== Homo sapiens GLI3, Transcriptional activator GLI3 [P10071] ==

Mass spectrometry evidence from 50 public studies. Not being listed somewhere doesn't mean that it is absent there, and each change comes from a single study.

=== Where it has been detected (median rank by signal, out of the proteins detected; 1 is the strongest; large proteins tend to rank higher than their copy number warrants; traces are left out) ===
- embryoid bodies: no. 2400 of 7200 (1 study)
- iPSC-derived cardiac cells: no. 2700 of 6800 (1 study)
- D283 Med cells: no. 4300 of 9600 (1 study)
- DAOY cells: no. 4300 of 7000 (1 study)
- iPSC-derived retinal pigment epithelium: no. 4600 of 7600 (1 study)
- U2OS cells: no. 5000 of 8700 (1 study)
- iPSC-derived midbrain progenitor cells: no. 4400 of 6700 (1 study)
- lentoid bodies: no. 5300 of 8700 (1 study)
- HEK293T cells: no. 4800 of 7000 (1 study)
- PC-3 cells: no. 5600 of 9000 (1 study)
- induced pluripotent stem cells: no. 5000 of 7100 (1 study)
- Flp-In T-REx 293 cells: no. 5400 of 8300 (1 study)
- HEK293 cells: no. 5600 of 8700 (3 studies, 4100 to 5700)
- MD55A3 cells: no. 5300 of 7700 (1 study)
- Huh7 cells: no. 6700 of 11000 (1 study)
- 1321N1 cells: no. 6700 of 11000 (1 study)
- iPSC-derived cardiomyocytes: no. 7600 of 11000 (1 study)

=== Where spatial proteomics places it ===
- nucleus: U2OS cells, HEK293 cells
- cytosol, including cytoskeleton: HCC827 cells, U251 cells

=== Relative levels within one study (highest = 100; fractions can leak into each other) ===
- autonomic ganglia cancer cell lines 100, central nervous system cancer cell lines 78, esophagus cancer cell lines 55, skin cancer cell lines 39, down to stomach cancer cell lines 1
- HCC1187 cells 100, HCC70 cells 42, HCC1569 cells 42, BT-549 cells 36, down to LCC2 cells 17
- MDA-MB-157 cells 100, T47D cells 59, HCC38 cells 49, SUM149PT cells 37, down to CAL-51 cells 26
- SUM185PE cells 100, MDA-MB-453 cells 95, BT-549 cells 77, MDA-MB-468 cells 41, down to HCC1599 cells 31
- embryoid bodies 100, foreskin fibroblasts 23, induced pluripotent stem cells 17
- 697 cells 100, NALM-6 cells 67, DND-41 cells 57, HPB-ALL cells 48, down to MOLT-16 cells 10
- fractions of neural stem cells: nucleus 100, whole 35, cytosol 30

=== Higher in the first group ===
- embryoid bodies vs iPSCs, in embryoid bodies differentiated from human hi12 iPSCs vs human hi12 induced pluripotent stem cells: 5.7-fold (n=3)
- embryoid body differentiation vs undifferentiated stem cells, in embryoid bodies differentiated from human H9 embryonic stem cells vs human H9 embryonic stem cells: 1.8-fold (n=3)
- embryoid body differentiation vs undifferentiated stem cells, in embryoid bodies differentiated from human HS980 embryonic stem cells vs human HS980 embryonic stem cells: 1.9-fold (n=3)
- MLN4924 vs DMSO in complete medium, in human HEK293T cells: 1.6-fold (n=4)
- day 1 vs day 0 of neuronal differentiation, in H9 human embryonic stem cells differentiating into induced neurons by NGN2 induction: 1.6-fold (n=2)
- day 2 vs day 0 of neuronal differentiation, in H9 human embryonic stem cells differentiating into induced neurons by NGN2 induction: 2.2-fold (n=2)
- day 4 vs day 0 of neuronal differentiation, in H9 human embryonic stem cells differentiating into induced neurons by NGN2 induction: 2.2-fold (n=2)
- day 6 vs day 0 of neuronal differentiation, in H9 human embryonic stem cells differentiating into induced neurons by NGN2 induction: 1.4-fold (n=2); this study has 3 more such comparisons
- day 3 of neuronal differentiation vs undifferentiated iPSCs, in human KOLF2.1J iPSCs differentiated into neurons in culture: 1.9-fold (n=5)
- differentiation day 1 (24 h) vs proliferating myoblasts (day -1), in immortalized human KM155C25 skeletal muscle satellite cells: 1.4-fold (n=3)
- squamous cell carcinoma vs adenocarcinoma, in early-stage non-small cell lung cancer tumours: 1.5-fold (n=32)
- 4 days vs 0 min of differentiation, in human pluripotent stem cells differentiating into cerebral organoids: 1.9-fold (n=4)
- 8 days vs 0 min of differentiation, in human pluripotent stem cells differentiating into cerebral organoids: 2-fold (n=4)

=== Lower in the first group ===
- gefitinib-resistant HCC827/GR vs parental HCC827, in human HCC827 lung adenocarcinoma cells: quantified only in HCC827 parental (n=3)
- replicative senescence vs proliferative cells, in human IMR90 lung fibroblasts: 1.8-fold (n=4)
- day 7 of neuronal induction vs undifferentiated iPSCs, in human iPSC-derived cells carrying doxycycline-inducible NGN2, cultured feeder-free: quantified only in iPSC (n=3)
- iPSC 201B7 vs parental dermal fibroblasts, in human induced pluripotent stem cells 201B7 vs human dermal fibroblasts HDF1388 in culture: 1.7-fold (n=3)
- day 7 of neuronal differentiation vs undifferentiated iPSCs, in human KOLF2.1J iPSCs differentiated into neurons in culture: 5-fold (n=5)
- day 10 of neuronal differentiation vs undifferentiated iPSCs, in human KOLF2.1J iPSCs differentiated into neurons in culture: 3.1-fold (n=5)
- day 14 of neuronal differentiation vs undifferentiated iPSCs, in human KOLF2.1J iPSCs differentiated into neurons in culture: 14-fold (n=5)
- differentiation day 3 (72 h) vs proliferating myoblasts (day -1), in immortalized human KM155C25 skeletal muscle satellite cells: 1.5-fold (n=3)
- differentiation day 4 (96 h) vs proliferating myoblasts (day -1), in immortalized human KM155C25 skeletal muscle satellite cells: 1.7-fold (n=3)
- palbociclib (7 days) vs DMSO, in serum-containing medium, in human MDA-MB-231 breast cancer cells: 2.2-fold (n=2)
- palbociclib (7 days) vs DMSO, serum-free medium for the last 24 h, in human MDA-MB-231 breast cancer cells: 1.9-fold (n=3)
- compound T (48 h) vs DMSO, in human PC3 cells: 2.1-fold (n=3)
- day 90 vs day 60, in intact dorsal forebrain-enriched telencephalic organoids grown from human H9 embryonic stem cells: 1.4-fold (n=3)
- temozolomide for 6 days vs untreated, in human U251 glioblastoma cells under continuous temozolomide treatment: 1.8-fold (n=5)
- temozolomide for 10 days vs untreated, in human U251 glioblastoma cells under continuous temozolomide treatment: 2.2-fold (n=5)
- temozolomide for 13 days vs untreated, in human U251 glioblastoma cells under continuous temozolomide treatment: 1.7-fold (n=5)

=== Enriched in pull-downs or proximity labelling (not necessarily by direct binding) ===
- IQGAP3 promoter region 2 DNA pull-down vs control pull-down, in biotinylated DNA pull-downs from nuclear extracts of human glioblastoma stem cells: 6.9-fold (n=2)
- PSMA4-miniTurbo pull-down vs miniTurbo-only control pull-down, both untreated, in streptavidin pull-downs of biotinylated proteins from human HEK293 (Flp-In T-REx) cells expressing PSMA4-miniTurbo vs streptavidin pull-downs of biotinylated proteins from human HEK293 (Flp-In T-REx) cells expressing miniTurbo alone: 2.2-fold (n=4)
- GFP-NRBP1 pull-down vs wild-type cells (no GFP), untreated, in anti-GFP pull-downs from human HEK293 cells: 3.2-fold (n=5, technical repeats)
- IFT88 pull-down vs RAF1 control pull-down, in TTC30A/B double knockout cells, in Strep/FLAG-tag pull-downs from human HEK293T cells: quantified only in double-KO IFT88 (n=4)
- anti-SUMO2/3 IP vs control IgG IP, in wild-type cells, in immunoprecipitates from human U2OS cells: quantified only in WT SUMO2/3 IP (n=3)
- anti-SUMO2/3 IP vs control IgG IP, in SENP3 knockout cells, in immunoprecipitates from human U2OS cells: quantified only in KO SUMO2/3 IP (n=3)
- MX2-TurboID fusion vs TurboID released from MX2 (T2A control), no interferon, in streptavidin pull-downs of biotinylated proteins from human U87-MG cells expressing doxycycline-induced MX2 constructs with TurboID: 2.1-fold (n=4)

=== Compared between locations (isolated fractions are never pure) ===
- nucleus vs whole cell input, in human neural stem cells: 2.7-fold higher (n=4)
- nucleus vs cytosol, in human neural stem cells: 3.3-fold higher (n=4)

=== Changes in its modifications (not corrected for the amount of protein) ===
- K1280 acetylation (P10071): HDAC3 knockout with catalytically inactive HDAC3 vs wild type, in human HAP1 cells: 1.3-fold higher (n=3)
- K32 acetylation (P10071): HDAC3 knockout with catalytically inactive HDAC3 vs wild type, in human HAP1 cells: 2.1-fold higher (n=3)
- K773 acetylation (P10071): HDAC3 knockout with catalytically inactive HDAC3 vs wild type, in human HAP1 cells: 1.7-fold higher (n=3)
- S295 phosphorylation (P10071): 10% serum (10 min) vs untreated, in human BT-474 cells: 1.8-fold higher (n=4)
- S295 phosphorylation (P10071): 10% serum (10 min) vs untreated, in human cardiac myocytes (HCM) in culture: 2.9-fold higher (n=4)
- S295 phosphorylation (P10071): 10% serum (10 min) vs untreated, in human ML-1 cells: 5-fold higher (n=4)
- S445 phosphorylation (P10071): USP7 inhibitor (2 h) vs untreated, in human retinal pigment epithelial cells: 1.3-fold higher (n=3)
- S445 phosphorylation (P10071): USP7 inhibitor (4 h) vs untreated, in human retinal pigment epithelial cells: 1.4-fold higher (n=2)
- S445 phosphorylation (P10071): 1 day vs 0 min of differentiation, in human pluripotent stem cells differentiating into cerebral organoids: 2.1-fold higher (n=4)
- S445 phosphorylation (P10071): 4 days vs 0 min of differentiation, in human pluripotent stem cells differentiating into cerebral organoids: 5.5-fold higher (n=4)
- S445 phosphorylation (P10071): 8 days vs 0 min of differentiation, in human pluripotent stem cells differentiating into cerebral organoids: 6-fold higher (n=4)
- S445 phosphorylation (P10071): 10 µM L41 (72 h) vs untreated, in human U251 glioblastoma cells: 1.6-fold higher (n=4)
- S45 phosphorylation (P10071): 4 days vs 0 min of differentiation, in human pluripotent stem cells differentiating into cerebral organoids: 2.2-fold higher (n=4)
- S45 phosphorylation (P10071): 8 days vs 0 min of differentiation, in human pluripotent stem cells differentiating into cerebral organoids: 2.3-fold higher (n=4)
- S664 phosphorylation (P10071): hypoxia and glucose deprivation vs normoxia and glucose-replete, in human 5637 bladder cancer cells: 2.7-fold lower (n=3)
- S664 phosphorylation (P10071): DYRK1A(WT)-SFB overexpression vs parental, in human RPE-1 retinal pigment epithelial cells: 1.7-fold lower (n=4)
- S664 phosphorylation (P10071): kinase-dead DYRK1A(K188R)-SFB vs wild-type DYRK1A-SFB overexpression, in human RPE-1 retinal pigment epithelial cells: 1.8-fold higher (n=4)
- S664 phosphorylation (P10071): 1 day vs 0 min of differentiation, in human pluripotent stem cells differentiating into cerebral organoids: 1.8-fold higher (n=4)
- S664 phosphorylation (P10071): 4 days vs 0 min of differentiation, in human pluripotent stem cells differentiating into cerebral organoids: 3.7-fold higher (n=4)
- S664 phosphorylation (P10071): 8 days vs 0 min of differentiation, in human pluripotent stem cells differentiating into cerebral organoids: 3.8-fold higher (n=4)
- S664 phosphorylation (P10071): LB-100 (4 µM, 12 h) vs untreated, in human SW-480 colorectal adenocarcinoma cells: 2-fold lower (n=4)
- S78 phosphorylation (P10071): 1 day vs 0 min of differentiation, in human pluripotent stem cells differentiating into cerebral organoids: 2-fold higher (n=4)
- S78 phosphorylation (P10071): 4 days vs 0 min of differentiation, in human pluripotent stem cells differentiating into cerebral organoids: 4.9-fold higher (n=4)
- S78 phosphorylation (P10071): 8 days vs 0 min of differentiation, in human pluripotent stem cells differentiating into cerebral organoids: 5.3-fold higher (n=4)
- S849 phosphorylation (P10071): 10% serum (10 min) vs untreated, in human ML-1 cells: 19-fold higher (n=4)
- S907 phosphorylation (P10071): 10% serum (10 min) vs untreated, in human ML-1 cells: 27-fold higher (n=4)
- S93 phosphorylation (P10071): 10% serum (10 min) vs untreated, in human HaCaT cells: 2.9-fold lower (n=4)
- S980 phosphorylation (P10071): DYRK1A(WT)-SFB overexpression vs parental, in human RPE-1 retinal pigment epithelial cells: 2.3-fold lower (n=4)
- S980 phosphorylation (P10071): kinase-dead DYRK1A(K188R)-SFB vs wild-type DYRK1A-SFB overexpression, in human RPE-1 retinal pigment epithelial cells: 1.9-fold higher (n=4)
- Y168 phosphorylation (P10071): 10% serum (10 min) vs untreated, in human cardiac myocytes (HCM) in culture: 2.6-fold higher (n=4)
- Y168 phosphorylation (P10071): 10% serum (10 min) vs untreated, in human ML-1 cells: 3.4-fold higher (n=4)